== Mouse liver metabolome one hour after a 10 mg/kg Fasnall dose in NSG mice ==

Livers were taken from female NSG mice 1 h after an intraperitoneal injection of 10 mg/kg Fasnall and compared with livers from mice given no Fasnall, using targeted LC-MS. Fasnall was first described as a fatty acid synthase inhibitor, but the study identifies it as a mitochondrial Complex I inhibitor. That action raises NADH and depletes TCA cycle intermediates.

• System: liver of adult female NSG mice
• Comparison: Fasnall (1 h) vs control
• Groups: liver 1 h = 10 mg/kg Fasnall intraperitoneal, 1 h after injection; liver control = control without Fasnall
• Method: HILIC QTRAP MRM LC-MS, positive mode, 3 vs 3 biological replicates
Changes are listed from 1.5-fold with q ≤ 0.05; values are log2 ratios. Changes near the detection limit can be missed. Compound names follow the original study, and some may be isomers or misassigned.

Of 118 compounds compared, 19 were higher and 14 lower in “liver 1 h” than in “liver control”.

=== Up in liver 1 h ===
• Trimethylamine N-oxide  +3.0, 3/3 agree
• CAR 11:0  +2.1, 3/3 agree
• CAR 6:0  +1.9, 3/3 agree
• CAR 9:0  +1.8, 3/3 agree
• CAR 14:1  +1.7, 3/3 agree
• CAR 16:1  +1.6, 3/3 agree
• Acetylcarnitine  +1.4, 3/3 agree
• CAR 12:0  +1.3, 3/3 agree
• Valerylcarnitine  +1.2, 3/3 agree
• CAR 17:0  +1.1, 3/3 agree
• CAR 13:0  +1.1, 3/3 agree
• CAR 8:0  +1.0, 3/3 agree
• CAR 17:1  +1.0, 3/3 agree
• CAR 18:1  +1.0, 3/3 agree
• CAR 14:0  +1.0, 3/3 agree
• CAR 12:1  +1.0, 3/3 agree
• CAR 15:0  +0.9, 3/3 agree
• Butyrylcarnitine  +0.8, 3/3 agree
• CAR 2:0  +0.7, 3/3 agree

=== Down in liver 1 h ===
• Imidazoleacetic acid  -1.5, 3/3 agree
• Pyroglutamic acid  -1.2, 3/3 agree
• Ethanolamine  -1.2, 3/3 agree
• trans-4-Hydroxyproline  -1.2, 3/3 agree
• Serine  -1.0, 3/3 agree
• 5-Aminovaleric acid  -0.9, 3/3 agree
• Glutamine  -0.9, 3/3 agree
• Kynurenine  -0.9, 3/3 agree
• Kynurenic acid  -0.9, 3/3 agree
• Histidine  -0.9, 3/3 agree
• CAR 3:0;DC  -0.7, 3/3 agree
• beta-Alanine  -0.6, 3/3 agree
• Methionine  -0.6, 3/3 agree
• Glycine  -0.6, 3/3 agree

Many acylcarnitines, from short to long chain, are higher, consistent with impaired mitochondrial beta-oxidation. Several amino acids, including serine, glycine, glutamine, methionine and histidine, are lower. Trimethylamine N-oxide derives from diet and gut microbes and varies widely between groups of mice, so its rise should be read with caution.